**Protein abundance in mouse Ba/F3 cells expressing JAK2 V617F with a non-targeting shRNA (1 to 519 of 5714)**

Ba/F3 is an interleukin-3-dependent murine pro-B cell line; expressing the JAK2 V617F mutation, a common driver of myeloproliferative neoplasms, makes the cells cytokine-independent. These cells carried a non-targeting control shRNA, and whole-cell lysates were measured by label-free proteomics.

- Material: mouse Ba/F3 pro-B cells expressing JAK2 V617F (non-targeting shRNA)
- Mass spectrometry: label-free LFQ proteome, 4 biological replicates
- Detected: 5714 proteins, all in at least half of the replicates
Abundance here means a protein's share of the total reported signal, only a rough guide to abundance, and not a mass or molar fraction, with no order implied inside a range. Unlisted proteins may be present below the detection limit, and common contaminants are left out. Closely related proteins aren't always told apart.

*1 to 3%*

| Gene | Protein |
| --- | --- |
| Hsp90ab1 | Heat shock protein HSP 90-beta |
| Hspa8 | Heat shock cognate 71 kDa protein |

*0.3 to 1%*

| Gene name | Protein name |
| --- | --- |
| Actb | Actin, cytoplasmic 1 |
| Aldoa | Fructose-bisphosphate aldolase A |
| Atp5f1a | ATP synthase F(1) complex subunit alpha, mitochondrial |
| Atp5f1b | ATP synthase F(1) complex catalytic subunit beta, mitochondrial |
| Cfl1 | Cofilin-1 |
| Eef1a1 | Elongation factor 1-alpha 1 |
| Eef1g | Elongation factor 1-gamma |
| Eef2 | Elongation factor 2 |
| Eno1 | Alpha-enolase |
| Fasn | Fatty acid synthase |
| Gapdh | Glyceraldehyde-3-phosphate dehydrogenase |
| H2aj/Hist1h2af/H2ac15/… | Histone H2A.J |
| H2bc4/H2bc9/H2bc14/… | Histone H2B type 1-C/E/G |
| H4c1 | Histone H4 |
| Hnrnpa2b1 | Heterogeneous nuclear ribonucleoproteins A2/B1 |
| Hnrnpk | Heterogeneous nuclear ribonucleoprotein K |
| Hsp90aa1 | Heat shock protein HSP 90-alpha |
| Hspa5 | Endoplasmic reticulum chaperone BiP |
| Hspd1 | 60 kDa heat shock protein, mitochondrial |
| Lcp1 | Plastin-2 |
| Ldha | L-lactate dehydrogenase A chain |
| Myh9 | Myosin-9 |
| Ncl | Nucleolin |
| Npm1 | Nucleophosmin |
| P4hb | Protein disulfide-isomerase |
| Pgk1 | Phosphoglycerate kinase 1 |
| Pkm | Pyruvate kinase PKM |
| Ppia | Peptidyl-prolyl cis-trans isomerase A |
| Stip1 | Stress-induced-phosphoprotein 1 |
| Tln1 | Talin-1 |
| Tuba1b | Tubulin alpha-1B chain |
| Tubb4b/Tubb4a | Tubulin beta-4B chain |
| Vcp | Transitional endoplasmic reticulum ATPase |

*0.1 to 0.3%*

| Gene | Name |
| --- | --- |
| Aars1 | Alanine--tRNA ligase, cytoplasmic |
| Acly | ATP-citrate synthase |
| Aco2 | Aconitate hydratase, mitochondrial |
| Actn4 | Alpha-actinin-4 |
| Ahcy | Adenosylhomocysteinase |
| Aldh18a1 | Delta-1-pyrroline-5-carboxylate synthase |
| Anp32a | Acidic leucine-rich nuclear phosphoprotein 32 family member A |
| Arhgdia | Rho GDP-dissociation inhibitor 1 |
| Atic | Bifunctional purine biosynthesis protein ATIC |
| Atp1a1 | Sodium/potassium-transporting ATPase subunit alpha-1 |
| Cad | Multifunctional protein CAD |
| Calr | Calreticulin |
| Canx | Calnexin |
| Cap1 | Adenylyl cyclase-associated protein 1 |
| Cct2 | T-complex protein 1 subunit beta |
| Cct3 | T-complex protein 1 subunit gamma |
| Cct4 | T-complex protein 1 subunit delta |
| Cct5 | T-complex protein 1 subunit epsilon |
| Cct6a | T-complex protein 1 subunit zeta |
| Cct7 | T-complex protein 1 subunit eta |
| Cct8 | T-complex protein 1 subunit theta |
| Chd2 | Chromodomain-helicase-DNA-binding protein 2 |
| Cltc | Clathrin heavy chain 1 |
| Cse1l | Exportin-2 |
| Dars1 | Aspartate--tRNA ligase, cytoplasmic |
| Ddx21 | Nucleolar RNA helicase 2 |
| Ddx39a | ATP-dependent RNA helicase DDX39A |
| Ddx3x/D1Pas1 | ATP-dependent RNA helicase DDX3X |
| Ddx5 | Probable ATP-dependent RNA helicase DDX5 |
| Dhx9 | ATP-dependent RNA helicase A |
| Diaph1 | Protein diaphanous homolog 1 |
| Dnmt1 | DNA (cytosine-5)-methyltransferase 1 |
| Dync1h1 | Cytoplasmic dynein 1 heavy chain 1 |
| Eef1b | Elongation factor 1-beta |
| Eef1d | Elongation factor 1-delta |
| Eif3a | Eukaryotic translation initiation factor 3 subunit A |
| Eif3c | Eukaryotic translation initiation factor 3 subunit C |
| Eif4a1 | Eukaryotic initiation factor 4A-I |
| Eif4g1 | Eukaryotic translation initiation factor 4 gamma 1 |
| Eif5a | Eukaryotic translation initiation factor 5A-1 |
| Eprs1 | Bifunctional glutamate/proline--tRNA ligase |
| Etfa | Electron transfer flavoprotein subunit alpha, mitochondrial |
| Fkbp4 | Peptidyl-prolyl cis-trans isomerase FKBP4 |
| Flna | Filamin-A |
| Ganab | Neutral alpha-glucosidase AB |
| Gart | Trifunctional purine biosynthetic protein adenosine-3 |
| Gdi2 | Rab GDP dissociation inhibitor beta |
| Got2 | Aspartate aminotransferase, mitochondrial |
| Gpi | Glucose-6-phosphate isomerase |
| H1-2 | Histone H1.2 |
| H3c2 | Histone H3.2 |
| Hmgb1 | High mobility group protein B1 |
| Hmgb2 | High mobility group protein B2 |
| Hnrnpa0 | Heterogeneous nuclear ribonucleoprotein A0 |
| Hnrnpa1 | Heterogeneous nuclear ribonucleoprotein A1 |
| Hnrnpa3 | Heterogeneous nuclear ribonucleoprotein A3 |
| Hnrnpab | Heterogeneous nuclear ribonucleoprotein A/B |
| Hnrnpd | Heterogeneous nuclear ribonucleoprotein D0 |
| Hnrnpf | Heterogeneous nuclear ribonucleoprotein F |
| Hnrnph1 | Heterogeneous nuclear ribonucleoprotein H |
| Hnrnpl | Heterogeneous nuclear ribonucleoprotein L |
| Hnrnpm | Heterogeneous nuclear ribonucleoprotein M |
| Hnrnpu | Heterogeneous nuclear ribonucleoprotein U |
| Hsp90b1 | Endoplasmin |
| Hspa4 | Heat shock 70 kDa protein 4 |
| Hspa9 | Stress-70 protein, mitochondrial |
| Hspe1 | 10 kDa heat shock protein, mitochondrial |
| Iars1 | Isoleucine--tRNA ligase, cytoplasmic |
| Impdh2 | Inosine-5'-monophosphate dehydrogenase 2 |
| Ipo5 | Importin-5 |
| Kars1 | Lysine--tRNA ligase |
| Khsrp | Far upstream element-binding protein 2 |
| Kpnb1 | Importin subunit beta-1 |
| Lmnb1 | Lamin-B1 |
| Mcm3 | DNA replication licensing factor MCM3 |
| Mcm5 | DNA replication licensing factor MCM5 |
| Mcm6 | DNA replication licensing factor MCM6 |
| Mdh2 | Malate dehydrogenase, mitochondrial |
| Mif | Macrophage migration inhibitory factor |
| Mki67 | Proliferation marker protein Ki-67 |
| Msn | Moesin |
| Mthfd1 | C-1-tetrahydrofolate synthase, cytoplasmic |
| Mybbp1a | Myb-binding protein 1A |
| Nme2 | Nucleoside diphosphate kinase B |
| Nudc | Nuclear migration protein nudC |
| Pa2g4 | Proliferation-associated protein 2G4 |
| Pabpc1 | Polyadenylate-binding protein 1 |
| Park7 | Parkinson disease protein 7 homolog |
| Pcbp1 | Poly(rC)-binding protein 1 |
| Pcna | Proliferating cell nuclear antigen |
| Pdia3 | Protein disulfide-isomerase A3 |
| Pfn1 | Profilin-1 |
| Pgam1 | Phosphoglycerate mutase 1 |
| Phb1 | Prohibitin 1 |
| Phgdh | D-3-phosphoglycerate dehydrogenase |
| Ppp2r1a | Serine/threonine-protein phosphatase 2A 65 kDa regulatory subunit A alpha isoform |
| Prdx1 | Peroxiredoxin-1 |
| Prdx6 | Peroxiredoxin-6 |
| Prpf8 | Pre-mRNA-processing-splicing factor 8 |
| Psat1 | Phosphoserine aminotransferase |
| Psmd2 | 26S proteasome non-ATPase regulatory subunit 2 |
| Ptbp1 | Polypyrimidine tract-binding protein 1 |
| Ptma | Prothymosin alpha |
| Rack1 | Small ribosomal subunit protein RACK1 |
| Ran/Rasl2-9 | GTP-binding nuclear protein Ran |
| Rpl10/Rpl10l | Large ribosomal subunit protein uL16 |
| Rpl10a | Large ribosomal subunit protein uL1 |
| Rpl11 | Large ribosomal subunit protein uL5 |
| Rpl12 | Large ribosomal subunit protein uL11 |
| Rpl13 | Large ribosomal subunit protein eL13 |
| Rpl15 | Large ribosomal subunit protein eL15 |
| Rpl17 | Large ribosomal subunit protein uL22 |
| Rpl18 | Large ribosomal subunit protein eL18 |
| Rpl23a | Large ribosomal subunit protein uL23 |
| Rpl24 | Large ribosomal subunit protein eL24 |
| Rpl26 | Large ribosomal subunit protein uL24 |
| Rpl3 | Large ribosomal subunit protein uL3 |
| Rpl4 | Large ribosomal subunit protein uL4 |
| Rpl5 | Large ribosomal subunit protein uL18 |
| Rpl6 | Large ribosomal subunit protein eL6 |
| Rpl7 | Large ribosomal subunit protein uL30 |
| Rpl7a | Large ribosomal subunit protein eL8 |
| Rpl8 | Large ribosomal subunit protein uL2 |
| Rplp0 | Large ribosomal subunit protein uL10 |
| Rplp2 | Large ribosomal subunit protein P2 |
| Rpn1 | Dolichyl-diphosphooligosaccharide--protein glycosyltransferase subunit 1 |
| Rps11 | Small ribosomal subunit protein uS17 |
| Rps12 | Small ribosomal subunit protein eS12 |
| Rps13 | Small ribosomal subunit protein uS15 |
| Rps18 | Small ribosomal subunit protein uS13 |
| Rps19 | Small ribosomal subunit protein eS19 |
| Rps2 | Small ribosomal subunit protein uS5 |
| Rps25 | Small ribosomal subunit protein eS25 |
| Rps27a | Ubiquitin-ribosomal protein eS31 fusion protein |
| Rps3 | Small ribosomal subunit protein uS3 |
| Rps3a | Small ribosomal subunit protein eS1 |
| Rps4x | Small ribosomal subunit protein eS4 |
| Rps5 | Small ribosomal subunit protein uS7 |
| Rps6 | Small ribosomal subunit protein eS6 |
| Rps9 | Small ribosomal subunit protein uS4 |
| Rpsa | Small ribosomal subunit protein uS2 |
| Serbp1 | SERPINE1 mRNA-binding protein 1 |
| Set | Protein SET |
| Sf3b1 | Splicing factor 3B subunit 1 |
| Sfpq | Splicing factor, proline- and glutamine-rich |
| Shmt2 | Serine hydroxymethyltransferase, mitochondrial |
| Slc25a5 | ADP/ATP translocase 2 |
| Snrnp200 | U5 small nuclear ribonucleoprotein 200 kDa helicase |
| Sod1 | Superoxide dismutase [Cu-Zn] |
| Sptan1 | Spectrin alpha chain, non-erythrocytic 1 |
| Sptbn1 | Spectrin beta chain, non-erythrocytic 1 |
| Syncrip | Heterogeneous nuclear ribonucleoprotein Q |
| Tagln2 | Transgelin-2 |
| Tcp1 | T-complex protein 1 subunit alpha |
| Tkt | Transketolase |
| Top2a | DNA topoisomerase 2-alpha |
| Tpi1 | Triosephosphate isomerase |
| Tpm3 | Tropomyosin alpha-3 chain |
| Trim28 | Transcription intermediary factor 1-beta |
| Tubb5 | Tubulin beta-5 chain |
| Txn | Thioredoxin |
| Uba1 | Ubiquitin-like modifier-activating enzyme 1 |
| Vars1 | Valine--tRNA ligase |
| Vim | Vimentin |
| Ywhae | 14-3-3 protein epsilon |
| Ywhaz | 14-3-3 protein zeta/delta |

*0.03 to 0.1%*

| Gene | Description |
| --- | --- |
| Abce1 | ATP-binding cassette sub-family E member 1 |
| Acaca | Acetyl-CoA carboxylase 1 |
| Acat1 | Acetyl-CoA acetyltransferase, mitochondrial |
| Actc1/Acta1 | Actin, alpha cardiac muscle 1 |
| Actn1 | Alpha-actinin-1 |
| Actr2 | Actin-related protein 2 |
| Actr3 | Actin-related protein 3 |
| Adss2 | Adenylosuccinate synthetase isozyme 2 |
| Aimp1 | Aminoacyl tRNA synthase complex-interacting multifunctional protein 1 |
| Ak2 | Adenylate kinase 2, mitochondrial |
| Akr1b1 | Aldo-keto reductase family 1 member B1 |
| Aldh2 | Aldehyde dehydrogenase, mitochondrial |
| Alyref | THO complex subunit 4 |
| Anxa2 | Annexin A2 |
| Anxa5 | Annexin A5 |
| Ap1b1 | AP-1 complex subunit beta-1 |
| Aprt | Adenine phosphoribosyltransferase |
| Arhgdib | Rho GDP-dissociation inhibitor 2 |
| Arpc1b | Actin-related protein 2/3 complex subunit 1B |
| Arpc2 | Actin-related protein 2/3 complex subunit 2 |
| Asns | Asparagine synthetase [glutamine-hydrolyzing] |
| Atp5pb | ATP synthase peripheral stalk subunit b, mitochondrial |
| Atp5pd | ATP synthase peripheral stalk subunit d, mitochondrial |
| Banf1 | Barrier-to-autointegration factor |
| Blmh | Bleomycin hydrolase |
| C1qbp | Complement component 1 Q subcomponent-binding protein, mitochondrial |
| Cacybp | Calcyclin-binding protein |
| Cand1 | Cullin-associated NEDD8-dissociated protein 1 |
| Caprin1 | Caprin-1 |
| Capzb | F-actin-capping protein subunit beta |
| Casp3 | Caspase-3 |
| Cbx3 | Chromobox protein homolog 3 |
| Cdc37 | Hsp90 co-chaperone Cdc37 |
| Cdc42 | Cell division control protein 42 homolog |
| Chd4 | Chromodomain-helicase-DNA-binding protein 4 |
| Clic1 | Chloride intracellular channel protein 1 |
| Clint1 | Clathrin interactor 1 |
| Cnbp | CCHC-type zinc finger nucleic acid binding protein |
| Copa | Coatomer subunit alpha |
| Copb1 | Coatomer subunit beta |
| Copg1 | Coatomer subunit gamma-1 |
| Coro1a | Coronin-1A |
| Cotl1 | Coactosin-like protein |
| Cs | Citrate synthase, mitochondrial |
| Csde1 | Cold shock domain-containing protein E1 |
| Ctps1 | CTP synthase 1 |
| Ddb1 | DNA damage-binding protein 1 |
| Ddx1 | ATP-dependent RNA helicase DDX1 |
| Dhx15 | ATP-dependent RNA helicase DHX15 |
| Dkc1 | H/ACA ribonucleoprotein complex subunit DKC1 |
| Dld | Dihydrolipoyl dehydrogenase, mitochondrial |
| Dnaja1 | DnaJ homolog subfamily A member 1 |
| Dut | Deoxyuridine 5'-triphosphate nucleotidohydrolase |
| Ecpas | Proteasome adapter and scaffold protein ECM29 |
| Eftud2 | 116 kDa U5 small nuclear ribonucleoprotein component |
| Eif1/Eif1b | Eukaryotic translation initiation factor 1 |
| Eif2s1 | Eukaryotic translation initiation factor 2 subunit 1 |
| Eif2s2 | Eukaryotic translation initiation factor 2 subunit 2 |
| Eif2s3x/Eif2s3y | Eukaryotic translation initiation factor 2 subunit 3, X-linked |
| Eif3b | Eukaryotic translation initiation factor 3 subunit B |
| Eif3e | Eukaryotic translation initiation factor 3 subunit E |
| Eif3f | Eukaryotic translation initiation factor 3 subunit F |
| Eif3g | Eukaryotic translation initiation factor 3 subunit G |
| Eif3i | Eukaryotic translation initiation factor 3 subunit I |
| Eif3l | Eukaryotic translation initiation factor 3 subunit L |
| Eif4a3 | Eukaryotic initiation factor 4A-III |
| Eif4b | Eukaryotic translation initiation factor 4B |
| Eif5b | Eukaryotic translation initiation factor 5B |
| Elavl1 | ELAV-like protein 1 |
| Esyt1 | Extended synaptotagmin-1 |
| Etfb | Electron transfer flavoprotein subunit beta |
| Ezr | Ezrin |
| Farsb | Phenylalanine--tRNA ligase beta subunit |
| Fau | Ubiquitin-like FUBI-ribosomal protein eS30 fusion protein |
| Fbl | rRNA 2'-O-methyltransferase fibrillarin |
| Fdps | Farnesyl pyrophosphate synthase |
| Fen1 | Flap endonuclease 1 |
| Fermt3 | Fermitin family homolog 3 |
| Fh | Fumarate hydratase, mitochondrial |
| Fth1 | Ferritin heavy chain |
| Ftl1 | Ferritin light chain 1 |
| G3bp1 | Ras GTPase-activating protein-binding protein 1 |
| G6pdx | Glucose-6-phosphate 1-dehydrogenase X |
| Gars1 | Glycine--tRNA ligase |
| Gcn1 | Stalled ribosome sensor GCN1 |
| Glo1 | Lactoylglutathione lyase |
| Gmps | GMP synthase [glutamine-hydrolyzing] |
| Gspt1 | Eukaryotic peptide chain release factor GTP-binding subunit ERF3A |
| Gsto1 | Glutathione S-transferase omega-1 |
| H1-3 | Histone H1.3 |
| H1-4 | Histone H1.4 |
| H1-5 | Histone H1.5 |
| H2-D1/H2-K1 | H-2 class I histocompatibility antigen, D-K alpha chain |
| H2ax | Histone H2AX |
| H2az2/H2az1 | Histone H2A.V |
| Hadha | Trifunctional enzyme subunit alpha, mitochondrial |
| Hcls1 | Hematopoietic lineage cell-specific protein |
| Hdgf | Hepatoma-derived growth factor |
| Hdlbp | Vigilin |
| Heatr1 | HEAT repeat-containing protein 1 |
| Hint1 | Adenosine 5'-monophosphoramidase HINT1 |
| Hk2 | Hexokinase-2 |
| Hmgn5 | High mobility group nucleosome-binding domain-containing protein 5 |
| Hnrnpc | Heterogeneous nuclear ribonucleoproteins C1/C2 |
| Hsph1 | Heat shock protein 105 kDa |
| Huwe1 | E3 ubiquitin-protein ligase HUWE1 |
| Hyou1 | Hypoxia up-regulated protein 1 |
| Ide | Insulin-degrading enzyme |
| Idh3a | Isocitrate dehydrogenase [NAD] subunit alpha, mitochondrial |
| Idi1 | Isopentenyl-diphosphate Delta-isomerase 1 |
| Ilf3 | Interleukin enhancer-binding factor 3 |
| Immt | MICOS complex subunit Mic60 |
| Ipo7 | Importin-7 |
| Itga2b | Integrin alpha-IIb |
| Itgb3 | Integrin beta-3 |
| Khdrbs1 | KH domain-containing, RNA-binding, signal transduction-associated protein 1 |
| Kpna2 | Importin subunit alpha-1 |
| Lap3 | Cytosol aminopeptidase |
| Lars1 | Leucine--tRNA ligase, cytoplasmic |
| Lbr | Delta(14)-sterol reductase LBR |
| Lgals1 | Galectin-1 |
| Lonp1 | Lon protease homolog, mitochondrial |
| Lrpprc | Leucine-rich PPR motif-containing protein, mitochondrial |
| Lrrc59 | Leucine-rich repeat-containing protein 59 |
| Lta4h | Leukotriene A-4 hydrolase |
| Luc7l2 | Putative RNA-binding protein Luc7-like 2 |
| Macroh2a1 | Core histone macro-H2A.1 |
| Mars1 | Methionine--tRNA ligase, cytoplasmic |
| Mat2a | S-adenosylmethionine synthase isoform type-2 |
| Matr3 | Matrin-3 |
| Mcm2 | DNA replication licensing factor MCM2 |
| Mcm4 | DNA replication licensing factor MCM4 |
| Mcm7 | DNA replication licensing factor MCM7 |
| Mdh1 | Malate dehydrogenase, cytoplasmic |
| Mdn1 | Midasin |
| Mthfd1l | Monofunctional C1-tetrahydrofolate synthase, mitochondrial |
| Myl12a | Myosin, light chain 12A, regulatory, non-sarcomeric |
| Myl6 | Myosin light polypeptide 6 |
| Naa15 | N-alpha-acetyltransferase 15, NatA auxiliary subunit |
| Naca | Nascent polypeptide-associated complex subunit alpha, muscle-specific form |
| Nap1l1 | Nucleosome assembly protein 1-like 1 |
| Nars1 | Asparagine--tRNA ligase, cytoplasmic |
| Nasp | Nuclear autoantigenic sperm protein |
| Ncapd2 | Condensin complex subunit 1 |
| Nedd4 | E3 ubiquitin-protein ligase NEDD4 |
| Nfkb1 | Nuclear factor NF-kappa-B p105 subunit |
| Nolc1 | Nucleolar and coiled-body phosphoprotein 1 |
| Nono | Non-POU domain-containing octamer-binding protein |
| Nop56 | Nucleolar protein 56 |
| Nop58 | Nucleolar protein 58 |
| Nsf | Vesicle-fusing ATPase |
| Nsfl1c | NSFL1 cofactor p47 |
| Nsun2 | RNA cytosine C(5)-methyltransferase NSUN2 |
| Numa1 | Nuclear mitotic apparatus protein 1 |
| Ogdh | 2-oxoglutarate dehydrogenase complex component E1 |
| Ola1 | Obg-like ATPase 1 |
| P10404 | MLV-related proviral Env polyprotein |
| Pabpc4 | Polyadenylate-binding protein |
| Paics | Bifunctional phosphoribosylaminoimidazole carboxylase/phosphoribosylaminoimidazole succinocarboxamide synthetase |
| Pak2 | Serine/threonine-protein kinase PAK 2 |
| Parp1 | Poly [ADP-ribose] polymerase 1 |
| Pc | Pyruvate carboxylase, mitochondrial |
| Pcbp2 | Poly(rC)-binding protein 2 |
| Pdcd11 | Protein RRP5 homolog |
| Pdcd6ip | Programmed cell death 6-interacting protein |
| Pdia4 | Protein disulfide-isomerase A4 |
| Pdia6 | Protein disulfide-isomerase A6 |
| Pdlim5 | PDZ and LIM domain protein 5 |
| Pds5a | Sister chromatid cohesion protein PDS5 homolog A |
| Pfas | Phosphoribosylformylglycinamidine synthase |
| Pfkp | ATP-dependent 6-phosphofructokinase, platelet type |
| Pgd | 6-phosphogluconate dehydrogenase, decarboxylating |
| Pgm1 | Phosphoglucomutase-1 |
| Phb2 | Prohibitin-2 |
| Pla2g4a | Cytosolic phospholipase A2 |
| Plec | Plectin |
| Por | NADPH--cytochrome P450 reductase |
| Ppa1 | Inorganic pyrophosphatase |
| Ppib | Peptidyl-prolyl cis-trans isomerase B |
| Ppid | Peptidyl-prolyl cis-trans isomerase D |
| Ppp1ca | Serine/threonine-protein phosphatase PP1-alpha catalytic subunit |
| Prdx2 | Peroxiredoxin-2 |
| Prdx3 | Thioredoxin-dependent peroxide reductase, mitochondrial |
| Prep | Prolyl endopeptidase |
| Prpf19 | Pre-mRNA-processing factor 19 |
| Prps1 | Ribose-phosphate pyrophosphokinase 1 |
| Prrc2c | Protein PRRC2C |
| Psma1 | Proteasome subunit alpha type-1 |
| Psma3 | Proteasome subunit alpha type-3 |
| Psma5 | Proteasome subunit alpha type-5 |
| Psma6 | Proteasome subunit alpha type-6 |
| Psma7 | Proteasome subunit alpha type-7 |
| Psmb1 | Proteasome subunit beta type-1 |
| Psmc1 | 26S proteasome regulatory subunit 4 |
| Psmc2 | 26S proteasome regulatory subunit 7 |
| Psmc3 | 26S proteasome regulatory subunit 6A |
| Psmc4 | 26S proteasome regulatory subunit 6B |
| Psmc5 | 26S proteasome regulatory subunit 8 |
| Psmc6 | 26S proteasome regulatory subunit 10B |
| Psmd1 | 26S proteasome non-ATPase regulatory subunit 1 |
| Psmd11 | 26S proteasome non-ATPase regulatory subunit 11 |
| Psmd13 | 26S proteasome non-ATPase regulatory subunit 13 |
| Psmd6 | 26S proteasome non-ATPase regulatory subunit 6 |
| Psmd7 | 26S proteasome non-ATPase regulatory subunit 7 |
| Psme1 | Proteasome activator complex subunit 1 |
| Ptges3 | Prostaglandin E synthase 3 |
| Ptgs1 | Prostaglandin G/H synthase 1 |
| Rab11b | Ras-related protein Rab-11B |
| Rab7a | Ras-related protein Rab-7a |
| Rac2 | Ras-related C3 botulinum toxin substrate 2 |
| Raly | RNA-binding protein Raly |
| Ranbp1 | Ran-specific GTPase-activating protein |
| Ranbp2 | E3 SUMO-protein ligase RanBP2 |
| Rangap1 | Ran GTPase-activating protein 1 |
| Rap1b | Ras-related protein Rap-1b |
| Rars1 | Arginine--tRNA ligase, cytoplasmic |
| Rbbp4 | Histone-binding protein RBBP4 |
| Rbbp7 | Histone-binding protein RBBP7 |
| Rbmxl1 | RNA binding motif protein, X-linked-like-1 |
| Rcc2 | Protein RCC2 |
| Rdx | Radixin |
| Rhoa/Rhoc | Transforming protein RhoA |
| Rpl13a | Large ribosomal subunit protein uL13 |
| Rpl14 | Large ribosomal subunit protein eL14 |
| Rpl18a | Large ribosomal subunit protein eL20 |
| Rpl19 | Large ribosomal subunit protein eL19 |
| Rpl21 | Large ribosomal subunit protein eL21 |
| Rpl23 | Large ribosomal subunit protein uL14 |
| Rpl27 | Large ribosomal subunit protein eL27 |
| Rpl27a | Large ribosomal subunit protein uL15 |
| Rpl28 | Large ribosomal subunit protein eL28 |
| Rpl30 | Large ribosomal subunit protein eL30 |
| Rpl31 | Large ribosomal subunit protein eL31 |
| Rpl32 | Large ribosomal subunit protein eL32 |
| Rpl34 | Large ribosomal subunit protein eL34 |
| Rpl35a | Large ribosomal subunit protein eL33 |
| Rpl36 | Large ribosomal subunit protein eL36 |
| Rpl9 | Large ribosomal subunit protein uL6 |
| Rps10 | Small ribosomal subunit protein eS10 |
| Rps14 | Small ribosomal subunit protein uS11 |
| Rps15 | Small ribosomal subunit protein uS19 |
| Rps15a | Small ribosomal subunit protein uS8 |
| Rps16 | Small ribosomal subunit protein uS9 |
| Rps17 | Small ribosomal subunit protein eS17 |
| Rps20 | Small ribosomal subunit protein uS10 |
| Rps21 | Small ribosomal subunit protein eS21 |
| Rps23 | Small ribosomal subunit protein uS12 |
| Rps27l | Small ribosomal subunit protein eS27-like |
| Rps7 | Small ribosomal subunit protein eS7 |
| Rps8 | Small ribosomal subunit protein eS8 |
| Rrbp1 | Ribosome-binding protein 1 |
| Rsl1d1 | Ribosomal L1 domain-containing protein 1 |
| Rsu1 | Ras suppressor protein 1 |
| Ruvbl1 | RuvB-like 1 |
| Ruvbl2 | RuvB-like 2 |
| Sars1 | Serine--tRNA ligase, cytoplasmic |
| Sdha | Succinate dehydrogenase [ubiquinone] flavoprotein subunit, mitochondrial |
| Septin2 | Septin-2 |
| Septin9 | Septin-9 |
| Sf3a1 | Splicing factor 3A subunit 1 |
| Sf3b2 | Splicing factor 3B subunit 2 |
| Sf3b3 | Splicing factor 3B subunit 3 |
| Slc25a3 | Solute carrier family 25 member 3 |
| Slc3a2 | Amino acid transporter heavy chain SLC3A2 |
| Smarcc1 | SWI/SNF complex subunit SMARCC1 |
| Smc1a | Structural maintenance of chromosomes protein 1A |
| Smc2 | Structural maintenance of chromosomes protein 2 |
| Smc3 | Structural maintenance of chromosomes protein 3 |
| Smc4 | Structural maintenance of chromosomes protein 4 |
| Smchd1 | Structural maintenance of chromosomes flexible hinge domain-containing protein 1 |
| Snd1 | Staphylococcal nuclease domain-containing protein 1 |
| Snu13 | NHP2-like protein 1 |
| Srm | Spermidine synthase |
| Srrm2 | Serine/arginine repetitive matrix protein 2 |
| Srrt | Serrate RNA effector molecule homolog |
| Srsf1 | Serine/arginine-rich splicing factor 1 |
| Srsf2 | Serine/arginine-rich splicing factor 2 |
| Srsf3 | Serine/arginine-rich splicing factor 3 |
| Srsf6 | Serine/arginine-rich splicing factor 6 |
| Srsf7 | Serine/arginine-rich splicing factor 7 |
| Ssb | Lupus La protein homolog |
| St13 | Hsc70-interacting protein |
| Stmn1 | Stathmin |
| Strap | Serine-threonine kinase receptor-associated protein |
| Supt16h | FACT complex subunit SPT16 |
| Taldo1 | Transaldolase |
| Tardbp | TAR DNA-binding protein 43 |
| Tars1 | Threonine--tRNA ligase 1, cytoplasmic |
| Tfrc | Transferrin receptor protein 1 |
| Tgm2 | Protein-glutamine gamma-glutamyltransferase 2 |
| Thrap3 | Thyroid hormone receptor-associated protein 3 |
| Tmsb4x | Thymosin beta-4 |
| Top1 | DNA topoisomerase 1 |
| Tpp2 | Tripeptidyl-peptidase 2 |
| Tpr | Nucleoprotein TPR |
| Tpt1 | Translationally-controlled tumor protein |
| Trap1 | Heat shock protein 75 kDa, mitochondrial |
| Tufm | Elongation factor Tu, mitochondrial |
| U2af2 | Splicing factor U2AF 65 kDa subunit |
| Uba2 | SUMO-activating enzyme subunit 2 |
| Ube2l3 | Ubiquitin-conjugating enzyme E2 L3 |
| Uhrf1 | E3 ubiquitin-protein ligase UHRF1 |
| Umps | Uridine 5'-monophosphate synthase |
| Upf1 | Regulator of nonsense transcripts 1 |
| Uqcrc1 | Cytochrome b-c1 complex subunit 1, mitochondrial |
| Vamp8 | Vesicle-associated membrane protein 8 |
| Vapa | Vesicle-associated membrane protein-associated protein A |
| Vcl | Vinculin |
| Vdac1 | Non-selective voltage-gated ion channel VDAC1 |
| Vdac2 | Non-selective voltage-gated ion channel VDAC2 |
| Vps35 | Vacuolar protein sorting-associated protein 35 |
| Wdr1 | WD repeat-containing protein 1 |
| Xpnpep1 | Xaa-Pro aminopeptidase 1 |
| Xpo1 | Exportin-1 |
| Yars1 | Tyrosine--tRNA ligase, cytoplasmic |
| Ybx1 | Y-box-binding protein 1 |
| Ywhab | 14-3-3 protein beta/alpha |
| Ywhag | 14-3-3 protein gamma |

The most abundant proteins are chaperones (Hsp90ab1, Hspa8), translation elongation factors, glycolytic enzymes and cytoskeletal proteins, as expected for a rapidly dividing haematopoietic cell line. The leukocyte actin-bundling protein plastin-2 (Lcp1) ranks high, consistent with the cells' blood origin. Values are each protein's share of the total measured signal, not absolute amounts.